# gamma-Glutamylarginine

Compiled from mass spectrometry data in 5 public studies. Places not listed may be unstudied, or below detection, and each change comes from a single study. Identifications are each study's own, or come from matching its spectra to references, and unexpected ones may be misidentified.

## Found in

latex (Hevea brasiliensis); 1 study
blood serum (Homo sapiens); 1 study
T cells (Homo sapiens); 1 study
IMR-90 cells (Homo sapiens); 1 study
blood plasma (Mus musculus); 1 study

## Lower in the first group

moderate COVID-19 vs SARS-CoV-2 negative — serum of patients tested for SARS-CoV-2 — 2.2× (n=15)